Title: PC P-16:1_22:4

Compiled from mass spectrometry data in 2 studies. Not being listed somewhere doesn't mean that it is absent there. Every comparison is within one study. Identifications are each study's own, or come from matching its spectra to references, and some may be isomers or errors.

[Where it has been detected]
- 1771 cells (Canis lupus familiaris): 1 study
- 17CM98 cells (Canis lupus familiaris): 1 study
- Abram cells (Canis lupus familiaris): 1 study
- Angus cells (Canis lupus familiaris): 1 study
- Bliley cells (Canis lupus familiaris): 1 study
- C2 cells (Canis lupus familiaris): 1 study
- CML10C2 cells (Canis lupus familiaris): 1 study
- CML6M cells (Canis lupus familiaris): 1 study
- CMT12 cells (Canis lupus familiaris): 1 study
- CMT27 cells (Canis lupus familiaris): 1 study
- CTAC cells (Canis lupus familiaris): 1 study
- Cindy-HSA cells (Canis lupus familiaris): 1 study
- D17 cells (Canis lupus familiaris): 1 study
- DH82 cells (Canis lupus familiaris): 1 study
- Den-HSA cells (Canis lupus familiaris): 1 study
- Gracie cells (Canis lupus familiaris): 1 study
- HMPOS cells (Canis lupus familiaris): 1 study
- Jones cells (Canis lupus familiaris): 1 study
- Kinsey cells (Canis lupus familiaris): 1 study
- McKinley cells (Canis lupus familiaris): 1 study
- Nike cells (Canis lupus familiaris): 1 study
- OS24 cells (Canis lupus familiaris): 1 study
- OSA8 cells (Canis lupus familiaris): 1 study
- PARKS cells (Canis lupus familiaris): 1 study
- SB cells (Canis lupus familiaris): 1 study
- STSA-1 cells (Canis lupus familiaris): 1 study
- Tyler1 cells (Canis lupus familiaris): 1 study
- Tyler2 cells (Canis lupus familiaris): 1 study
- Yamane cells (Canis lupus familiaris): 1 study
- blood plasma (Mus musculus): 1 study